smc-5, Structural maintenance of chromosomes protein 5 in Caenorhabditis elegans [Q18237]

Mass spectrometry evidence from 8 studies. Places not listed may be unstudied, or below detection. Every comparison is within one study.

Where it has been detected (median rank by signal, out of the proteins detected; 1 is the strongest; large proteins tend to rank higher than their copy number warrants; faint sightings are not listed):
- young adult	#1700 of 5200 (2 studies, 1600 to 1800)
- gonad	#1900 of 2700 (1 study)
- whole organism	#2700 of 4500 (1 study)
- whole animal	#3200 of 5500 (2 studies, 2900 to 3400)
- whole body	#3700 of 5700 (2 studies, 3100 to 4400)

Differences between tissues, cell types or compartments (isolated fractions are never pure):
- Caenorhabditis elegans | gonad vs intestine, tissue pooled from five worms | quantified only in gonad, 5 worms (n=4)